# Labeo rohita COX2 Cytochrome c oxidase subunit 2

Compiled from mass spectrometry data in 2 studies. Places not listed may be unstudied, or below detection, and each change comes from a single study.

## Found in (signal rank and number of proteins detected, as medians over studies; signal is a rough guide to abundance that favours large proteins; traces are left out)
• kidney (Labeo rohita with Edwardsiella tarda): no. 230 of 660 (1 study)
• kidney: no. 290 of 820 (1 study)
• intestine: no. 550 of 2000 (1 study)